Vigilin (hdlbpa) in Danio rerio

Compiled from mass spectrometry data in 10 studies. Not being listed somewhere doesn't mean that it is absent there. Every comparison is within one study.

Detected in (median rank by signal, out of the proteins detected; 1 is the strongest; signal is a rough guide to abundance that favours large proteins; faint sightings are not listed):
• liver	#180 of 3000 (2 studies, 130 to 220)
• PAC2 cells	#360 of 6400 (1 study)
• embryo	#360 of 1000 (2 studies, 280 to 440)
• atrium	#830 of 5300 (1 study)
• ventricle	#900 of 5000 (1 study)
• sperm	#950 of 4700 (1 study)
• larval trunk	#1100 of 5700 (1 study)
• endothelial cells	#750 of 2000 (1 study)
• eye	#980 of 2700 (1 study)